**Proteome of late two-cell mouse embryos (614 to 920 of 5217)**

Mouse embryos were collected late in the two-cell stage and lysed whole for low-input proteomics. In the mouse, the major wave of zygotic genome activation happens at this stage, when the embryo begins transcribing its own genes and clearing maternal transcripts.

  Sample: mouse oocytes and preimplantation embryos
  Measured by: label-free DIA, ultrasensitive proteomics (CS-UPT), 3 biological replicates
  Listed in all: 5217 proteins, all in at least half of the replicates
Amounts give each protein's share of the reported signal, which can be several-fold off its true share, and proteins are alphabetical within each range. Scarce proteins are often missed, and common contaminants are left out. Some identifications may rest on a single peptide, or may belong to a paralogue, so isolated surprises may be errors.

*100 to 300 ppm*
gene name	accession	protein
Aars1	Q8BGQ7	Alanine--tRNA ligase, cytoplasmic
Abcf1	Q6P542	ATP-binding cassette sub-family F member 1
Abhd16a	Q9Z1Q2	Phosphatidylserine lipase ABHD16A
Acad10	Q8K370	Acyl-CoA dehydrogenase family member 10
Acadsb	Q9DBL1	Short/branched chain specific acyl-CoA dehydrogenase, mitochondrial
Acot7	Q91V12	Cytosolic acyl coenzyme A thioester hydrolase
Actr2	P61161	Actin-related protein 2
Actr3	Q99JY9	Actin-related protein 3
Adam10	O35598	Disintegrin and metalloproteinase domain-containing protein 10
Adh1	P00329	Alcohol dehydrogenase 1
Adh5	P28474	Alcohol dehydrogenase class-3
Aip	O08915	AH receptor-interacting protein
Aldh16a1	Q571I9	Aldehyde dehydrogenase family 16 member A1
Anp32b	Q9EST5	Acidic leucine-rich nuclear phosphoprotein 32 family member B
Anxa5	P48036	Annexin A5
Ap1m2	Q9WVP1	AP-1 complex subunit mu-2
Ap2m1	P84091	AP-2 complex subunit mu
Apoe	P08226	Apolipoprotein E
Apool	Q78IK4	MICOS complex subunit Mic27
Arhgap12	Q8C0D4	Rho GTPase-activating protein 12
Arih1	Q9Z1K5	E3 ubiquitin-protein ligase ARIH1
Armc10	Q9D0L7	Armadillo repeat-containing protein 10
Arpc1b	Q9WV32	Actin-related protein 2/3 complex subunit 1B
Arpc5l	Q9D898	Actin-related protein 2/3 complex subunit 5-like protein
Aspscr1	Q8VBT9	Tether containing UBX domain for GLUT4
Atg12	Q9CQY1	Ubiquitin-like protein ATG12
Atg5	Q99J83	Autophagy protein 5
Atl1	Q8BH66	Atlastin-1
Atl2	Q6PA06	Atlastin-2
Atp5f1d	Q9D3D9	ATP synthase F(1) complex subunit delta, mitochondrial
Atp5me	Q06185	ATP synthase F(0) complex subunit e, mitochondrial
Atp5pb	Q9CQQ7	ATP synthase peripheral stalk subunit b, mitochondrial
Atp5pd	Q9DCX2	ATP synthase peripheral stalk subunit d, mitochondrial
Atp6v1c1	Q9Z1G3	V-type proton ATPase subunit C 1
Atp6v1g3	Q8BMC1	V-type proton ATPase subunit G 3
Atp6v1h	Q8BVE3	V-type proton ATPase subunit H
Bag6	Q9Z1R2	Large proline-rich protein BAG6
Baiap2l1	Q9DBJ3	BAR/IMD domain-containing adapter protein 2-like 1
Bri3	P28662	Membrane protein BRI3
Bsg	P18572	Basigin
Camk2d	Q6PHZ2	Calcium/calmodulin-dependent protein kinase type II subunit delta
Camsap3	Q80VC9	Calmodulin-regulated spectrin-associated protein 3
Cand2	Q6ZQ73	Cullin-associated NEDD8-dissociated protein 2
Capn1	O35350	Calpain-1 catalytic subunit
Cc2d1b	Q8BRN9	Coiled-coil and C2 domain-containing protein 1B
Cd2ap	Q9JLQ0	CD2-associated protein
Cdc34	Q8CFI2	Ubiquitin-conjugating enzyme E2 R1
Cdc42	P60766	Cell division control protein 42 homolog
Chmp2a	Q9DB34	Charged multivesicular body protein 2a
Chmp4b	Q9D8B3	Charged multivesicular body protein 4b
Cisd1	Q91WS0	CDGSH iron-sulfur domain-containing protein 1
Ckap5	A2AGT5	Cytoskeleton-associated protein 5
Clta	O08585	Clathrin light chain A
Cltb	Q6IRU5	Clathrin light chain B
Clu	Q06890	Clusterin
Clybl	Q8R4N0	Citramalyl-CoA lyase, mitochondrial
Cnbp	P53996	CCHC-type zinc finger nucleic acid binding protein
Cnot6l	Q8VEG6	CCR4-NOT transcription complex subunit 6-like
Copb1	Q9JIF7	Coatomer subunit beta
Copg2	Q9QXK3	Coatomer subunit gamma-2
Cops2	P61202	COP9 signalosome complex subunit 2
Cops5	O35864	COP9 signalosome complex subunit 5
Copz1	P61924	Coatomer subunit zeta-1
Cox6a1	P43024	Cytochrome c oxidase subunit 6A1, mitochondrial
Crk	Q64010	Adapter molecule crk
Csad	Q9DBE0	Cysteine sulfinic acid decarboxylase
Ctnnd1	P30999	Catenin delta-1
Cttn	Q60598	Src substrate cortactin
Cul4a	Q3TCH7	Cullin-4A
Cwc25	Q9DBF7	Pre-mRNA-splicing factor CWC25 homolog
Cyb5a	P56395	Cytochrome b5
Cyb5b	Q9CQX2	Cytochrome b5 type B
Dad1	P61804	Dolichyl-diphosphooligosaccharide--protein glycosyltransferase subunit DAD1
Dclk2	Q6PGN3	Serine/threonine-protein kinase DCLK2
Dctn2	Q99KJ8	Dynactin subunit 2
Dcun1d1	Q9QZ73	DCN1-like protein 1
Ddx39b	Q9Z1N5	Spliceosome RNA helicase Ddx39b
Degs1	O09005	Sphingolipid delta(4)-desaturase DES1
Dhodh	O35435	Dihydroorotate dehydrogenase (quinone), mitochondrial
Dlgap4	B1AZP2	Disks large-associated protein 4
Dnaja2	Q9QYJ0	DnaJ homolog subfamily A member 2
Dnm2	P39054	Dynamin-2
Dynll2	Q9D0M5	Dynein light chain 2, cytoplasmic
Echdc3	Q9D7J9	Enoyl-CoA hydratase domain-containing protein 3, mitochondrial
Eci1	P42125	Enoyl-CoA delta isomerase 1, mitochondrial
Eef2k	O08796	Eukaryotic elongation factor 2 kinase
Efl1	Q8C0D5	Elongation factor-like GTPase 1
Ehd4	Q9EQP2	EH domain-containing protein 4
Eif2a	Q8BJW6	Eukaryotic translation initiation factor 2A
Eif2b4	Q61749	Translation initiation factor eIF2B subunit delta
Eif2b5	Q8CHW4	Translation initiation factor eIF2B subunit epsilon
Eif2s3x	Q9Z0N1	Eukaryotic translation initiation factor 2 subunit 3, X-linked
Eif3c	Q8R1B4	Eukaryotic translation initiation factor 3 subunit C
Eif4a3	Q91VC3	Eukaryotic initiation factor 4A-III
Eif4b	Q8BGD9	Eukaryotic translation initiation factor 4B
Eif4e	P63073	Eukaryotic translation initiation factor 4E
Eif4g2	Q62448	Eukaryotic translation initiation factor 4 gamma 2
Eif4h	Q9WUK2	Eukaryotic translation initiation factor 4H
Elob	P62869	Elongin-B
Esd	Q9R0P3	S-formylglutathione hydrolase
Esyt1	Q3U7R1	Extended synaptotagmin-1
Etf1	Q8BWY3	Eukaryotic peptide chain release factor subunit 1
Fam3c	Q91VU0	Protein FAM3C
Farsb	Q9WUA2	Phenylalanine--tRNA ligase beta subunit
Fau	P62862	Ubiquitin-like FUBI-ribosomal protein eS30 fusion protein
Fsd1	Q7TPM6	Fibronectin type III and SPRY domain-containing protein 1
Ganab	Q8BHN3	Neutral alpha-glucosidase AB
Gfm1	Q8K0D5	Elongation factor G, mitochondrial
Gfus	P23591	GDP-L-fucose synthase
Gk	Q64516	Glycerol kinase
Glmn	Q8BZM1	Glomulin
Glo1	Q9CPU0	Lactoylglutathione lyase
Glrx3	Q9CQM9	Glutaredoxin-3
Gmps	Q3THK7	GMP synthase [glutamine-hydrolyzing]
Gnpda2	Q9CRC9	Glucosamine-6-phosphate deaminase 2
Golga2	Q921M4	Golgin subfamily A member 2
Golga5	Q9QYE6	Golgin subfamily A member 5
Gpx1	P11352	Glutathione peroxidase 1
Gspt2	Q149F3	Eukaryotic peptide chain release factor GTP-binding subunit ERF3B
Gsr	P47791	Glutathione reductase, mitochondrial
Gtse1	Q8R080	G2 and S phase-expressed protein 1
Hibadh	Q99L13	3-hydroxyisobutyrate dehydrogenase, mitochondrial
Hmgb1	P63158	High mobility group protein B1
Hmgb2	P30681	High mobility group protein B2
Hnrnpa3	Q8BG05	Heterogeneous nuclear ribonucleoprotein A3
Hnrnpc	Q9Z204	Heterogeneous nuclear ribonucleoproteins C1/C2
Hscb	Q8K3A0	Iron-sulfur cluster co-chaperone protein HscB
Ifitm3	Q9CQW9	Interferon-induced transmembrane protein 3
Ipo7	Q9EPL8	Importin-7
Ipo8	Q7TMY7	Importin-8
Ist1	Q9CX00	IST1 homolog
Khsrp	Q3U0V1	Far upstream element-binding protein 2
Kif11	Q6P9P6	Kinesin-like protein KIF11
Kif3a	P28741	Kinesin-like protein KIF3A
Kpna3	O35344	Importin subunit alpha-4
Lactb	Q9EP89	Serine beta-lactamase-like protein LACTB, mitochondrial
Lamp1	P11438	Lysosome-associated membrane glycoprotein 1
Lars1	Q8BMJ2	Leucine--tRNA ligase, cytoplasmic
Lman1	Q9D0F3	Protein ERGIC-53
Lpin2	Q99PI5	Phosphatidate phosphatase LPIN2
Lrrc40	Q9CRC8	Leucine-rich repeat-containing protein 40
Lsm6	P62313	U6 snRNA-associated Sm-like protein LSm6
Lypla2	Q9WTL7	Acyl-protein thioesterase 2
Mad2l1	Q9Z1B5	Mitotic spindle assembly checkpoint protein MAD2A
Map1lc3a	Q91VR7	Microtubule-associated protein 1 light chain 3 alpha
Map2k4	P47809	Dual specificity mitogen-activated protein kinase kinase 4
Mapre2	Q8R001	Microtubule-associated protein RP/EB family member 2
Mcm3	P25206	DNA replication licensing factor MCM3
Mcm6	P97311	DNA replication licensing factor MCM6
Mcm7	Q61881	DNA replication licensing factor MCM7
Mea1	Q64327	Male-enhanced antigen 1
Metap2	O08663	Methionine aminopeptidase 2
Micos10	Q7TNS2	MICOS complex subunit Mic10
Micos13	Q8R404	MICOS complex subunit MIC13
Micu1	Q8VCX5	Calcium uptake protein 1, mitochondrial
Mocs3	A2BDX3	Adenylyltransferase and sulfurtransferase MOCS3
Mprip	P97434	Myosin phosphatase Rho-interacting protein
Mpst	Q99J99	3-mercaptopyruvate sulfurtransferase
Mtap	Q9CQ65	S-methyl-5'-thioadenosine phosphorylase
Mtco2	P00405	Cytochrome c oxidase subunit 2
Mthfd1l	Q3V3R1	Monofunctional C1-tetrahydrofolate synthase, mitochondrial
Myo5b	P21271	Unconventional myosin-Vb
Naa35	Q6PHQ8	N-alpha-acetyltransferase 35, NatC auxiliary subunit
Naa50	Q6PGB6	N-alpha-acetyltransferase 50
Nadk2	Q8C5H8	NAD kinase 2, mitochondrial
Nans	Q99J77	N-acetylneuraminate-9-phosphate synthase
Nckap1	P28660	Nck-associated protein 1
Ndufa13	Q9ERS2	NADH dehydrogenase [ubiquinone] 1 alpha subcomplex subunit 13
Ndufb11	O09111	NADH dehydrogenase [ubiquinone] 1 beta subcomplex subunit 11, mitochondrial
Ndufs1	Q91VD9	NADH-ubiquinone oxidoreductase 75 kDa subunit, mitochondrial
Ngly1	Q9JI78	Peptide-N(4)-(N-acetyl-beta-glucosaminyl)asparagine amidase
Nipsnap1	O55125	Protein NipSnap homolog 1
Nme1	P15532	Nucleoside diphosphate kinase A
Nopchap1	Q9CX66	NOP protein chaperone 1
Npepps	Q11011	Puromycin-sensitive aminopeptidase
Npm1	Q61937	Nucleophosmin
Nras	P08556	GTPase NRas
Nutf2	P61971	Nuclear transport factor 2
Ola1	Q9CZ30	Obg-like ATPase 1
Oog1	E9Q5G7	Oogenesin-1
Opa1	P58281	Dynamin-like GTPase OPA1, mitochondrial
Pacsin2	Q9WVE8	Protein kinase C and casein kinase substrate in neurons protein 2
Pafah1b2	Q61206	Platelet-activating factor acetylhydrolase IB subunit alpha2
Paics	Q9DCL9	Bifunctional phosphoribosylaminoimidazole carboxylase/phosphoribosylaminoimidazole succinocarboxamide synthetase
Pank3	Q8R2W9	Pantothenate kinase 3
Parl	Q5XJY4	Presenilin-associated rhomboid-like protein, mitochondrial
Pcnp	Q6P8I4	PEST proteolytic signal-containing nuclear protein
Pdhx	Q8BKZ9	Pyruvate dehydrogenase protein X component, mitochondrial
Pdlim1	O70400	PDZ and LIM domain protein 1
Pdpk1	Q9Z2A0	3-phosphoinositide-dependent protein kinase 1
Pfkl	P12382	ATP-dependent 6-phosphofructokinase, liver type
Pgam1	Q9DBJ1	Phosphoglycerate mutase 1
Pgd	Q9DCD0	6-phosphogluconate dehydrogenase, decarboxylating
Pgm1	Q9D0F9	Phosphoglucomutase-1
Pgm2l1	Q8CAA7	Glucose 1,6-bisphosphate synthase
Pgp	Q8CHP8	Glycerol-3-phosphate phosphatase
Pik3r4	Q8VD65	Phosphoinositide 3-kinase regulatory subunit 4
Pisd	Q8BSF4	Phosphatidylserine decarboxylase proenzyme, mitochondrial
Pithd1	Q8BWR2	PITH domain-containing protein 1
Plin3	Q9DBG5	Perilipin-3
Pls3	Q99K51	Plastin-3
Por	P37040	NADPH--cytochrome P450 reductase
Ppp1ca	P62137	Serine/threonine-protein phosphatase PP1-alpha catalytic subunit
Ppp1r8	Q8R3G1	Nuclear inhibitor of protein phosphatase 1
Prkaa1	Q5EG47	5'-AMP-activated protein kinase catalytic subunit alpha-1
Prss16	Q9QXE5	Thymus-specific serine protease
Prune1	Q8BIW1	Exopolyphosphatase PRUNE1
Psma2	P49722	Proteasome subunit alpha type-2
Psma5	Q9Z2U1	Proteasome subunit alpha type-5
Psmb2	Q9R1P3	Proteasome subunit beta type-2
Psmb4	P99026	Proteasome subunit beta type-4
Psmb5	O55234	Proteasome subunit beta type-5
Psmc4	P54775	26S proteasome regulatory subunit 6B
Psmc6	P62334	26S proteasome regulatory subunit 10B
Psmd1	Q3TXS7	26S proteasome non-ATPase regulatory subunit 1
Psmd10	Q9Z2X2	26S proteasome non-ATPase regulatory subunit 10
Psmd11	Q8BG32	26S proteasome non-ATPase regulatory subunit 11
Psmd2	Q8VDM4	26S proteasome non-ATPase regulatory subunit 2
Ptbp2	Q91Z31	Polypyrimidine tract-binding protein 2
Ptpn11	P35235	Tyrosine-protein phosphatase non-receptor type 11
Rab5a	Q9CQD1	Ras-related protein Rab-5A
Rab8a	P55258	Ras-related protein Rab-8A
Rabggta	Q9JHK4	Geranylgeranyl transferase type-2 subunit alpha
Rack1	P68040	Small ribosomal subunit protein RACK1
Rad23b	P54728	UV excision repair protein RAD23 homolog B
Rala	P63321	Ras-related protein Ral-A
Rbmxl1	Q91VM5	RNA binding motif protein, X-linked-like-1
Rcc2	Q8BK67	Protein RCC2
Rdh11	Q9QYF1	Retinol dehydrogenase 11
Relch	Q148V7	RAB11-binding protein RELCH
Rfpl4a	Q8VH31	Ret finger protein-like 4A
Rhot2	Q8JZN7	Mitochondrial Rho GTPase 2
Rnf123	Q5XPI3	E3 ubiquitin-protein ligase RNF123
Rpap1	Q80TE0	RNA polymerase II-associated protein 1
Rpl11	Q9CXW4	Large ribosomal subunit protein uL5
Rpl12	P35979	Large ribosomal subunit protein uL11
Rpl14	Q9CR57	Large ribosomal subunit protein eL14
Rpl15	Q9CZM2	Large ribosomal subunit protein eL15
Rpl17	Q9CPR4	Large ribosomal subunit protein uL22
Rpl18a	P62717	Large ribosomal subunit protein eL20
Rpl19	P84099	Large ribosomal subunit protein eL19
Rpl24	Q8BP67	Large ribosomal subunit protein eL24
Rpl27	P61358	Large ribosomal subunit protein eL27
Rps12	P63323	Small ribosomal subunit protein eS12
Rps16	P14131	Small ribosomal subunit protein uS9
Rps18	P62270	Small ribosomal subunit protein uS13
Rps19	Q9CZX8	Small ribosomal subunit protein eS19
Rps3a	P97351	Small ribosomal subunit protein eS1
Rps7	P62082	Small ribosomal subunit protein eS7
Rraga	Q80X95	Ras-related GTP-binding protein A
Rrm2	P11157	Ribonucleoside-diphosphate reductase subunit M2
Sacm1l	Q9EP69	Phosphatidylinositol-3-phosphatase SAC1
Sart3	Q9JLI8	Spliceosome associated factor 3, U4/U6 recycling protein
Scp2	P32020	Sterol carrier protein 2
Sec61b	Q9CQS8	Protein transport protein Sec61 subunit beta
Sel1l	Q9Z2G6	Protein sel-1 homolog 1
Senp8	Q9D2Z4	Sentrin-specific protease 8
Septin7	O55131	Septin-7
Serbp1	Q9CY58	SERPINE1 mRNA-binding protein 1
Sfpq	Q8VIJ6	Splicing factor, proline- and glutamine-rich
Sgta	Q8BJU0	Small glutamine-rich tetratricopeptide repeat-containing protein alpha
Sirt5	Q8K2C6	NAD-dependent protein deacylase sirtuin-5, mitochondrial
Ski	Q60698	Ski oncogene
Slbp	P97440	Histone RNA hairpin-binding protein
Slc25a4	P48962	ADP/ATP translocase 1
Slc45a3	Q8K0H7	Solute carrier family 45 member 3
Slc7a6os	Q7TPE5	Probable RNA polymerase II nuclear localization protein SLC7A6OS
Snd1	Q78PY7	Staphylococcal nuclease domain-containing protein 1
Sod2	P09671	Superoxide dismutase [Mn], mitochondrial
Srsf4	Q8VE97	Serine/arginine-rich splicing factor 4
Srsf7	Q8BL97	Serine/arginine-rich splicing factor 7
Ssrp1	Q08943	FACT complex subunit SSRP1
Stat3	P42227	Signal transducer and activator of transcription 3
Stbd1	Q8C7E7	Starch-binding domain-containing protein 1
Sub1	P11031	Activated RNA polymerase II transcriptional coactivator p15
Sucla2	Q9Z2I9	Succinate--CoA ligase [ADP-forming] subunit beta, mitochondrial
Sumo2	P61957	Small ubiquitin-related modifier 2
Synj1	Q8CHC4	Synaptojanin-1
Sypl1	O09117	Synaptophysin-like protein 1
Tardbp	Q921F2	TAR DNA-binding protein 43
Tax1bp3	Q9DBG9	Tax1-binding protein 3
Tcl1a	P56280	T-cell leukemia/lymphoma protein 1A
Tigar	Q8BZA9	Fructose-2,6-bisphosphatase TIGAR
Timm44	O35857	Mitochondrial import inner membrane translocase subunit TIM44
Tiparp	Q8C1B2	Protein mono-ADP-ribosyltransferase TIPARP
Tktl2	Q9D4D4	Transketolase-like protein 2
Tln1	P26039	Talin-1
Tnpo1	Q8BFY9	Transportin-1
Tomm70	Q9CZW5	Mitochondrial import receptor subunit TOM70
Tpp2	Q64514	Tripeptidyl-peptidase 2
Trap1	Q9CQN1	Heat shock protein 75 kDa, mitochondrial
Trappc3	O55013	Trafficking protein particle complex subunit 3
Tuba4a	P68368	Tubulin alpha-4A chain
Tusc3	Q8BTV1	Dolichyl-diphosphooligosaccharide--protein glycosyltransferase subunit TUSC3
Uba6	Q8C7R4	Ubiquitin-like modifier-activating enzyme 6
Ube2s	Q921J4	Ubiquitin-conjugating enzyme E2 S
Ube2z	Q3UE37	Ubiquitin-conjugating enzyme E2 Z
Ubfd1	Q78JW9	Ubiquitin domain-containing protein UBFD1
Ubl4a	P21126	Ubiquitin-like protein 4A
Ubxn1	Q922Y1	UBX domain-containing protein 1
Upp1	P52624	Uridine phosphorylase 1
Vcl	Q64727	Vinculin
Vma12	Q5SYH2	Vacuolar ATPase assembly protein VMA12
Vps26a	P40336	Vacuolar protein sorting-associated protein 26A
Wdr13	Q91V09	WD repeat-containing protein 13
Wnk1	P83741	Serine/threonine-protein kinase WNK1
Zwilch	Q8R060	Protein zwilch homolog